**agl, Glycogen debranching enzyme, Xenopus tropicalis [F7D922]**

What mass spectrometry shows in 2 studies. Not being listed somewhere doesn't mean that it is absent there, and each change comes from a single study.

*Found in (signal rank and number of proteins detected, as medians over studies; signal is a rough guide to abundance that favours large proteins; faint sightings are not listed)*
back skin — #130 of 2100 (1 study)
embryo — #330 of 1900 (1 study)

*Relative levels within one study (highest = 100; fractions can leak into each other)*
back skin 100, toe tip with claw 1, toe tip 1

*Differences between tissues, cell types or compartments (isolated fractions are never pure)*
clawless outer toe tips vs back skin, in Xenopus tropicalis: 150-fold lower (n=3)
clawed inner toe tips vs back skin, in Xenopus tropicalis: 59-fold lower (n=3)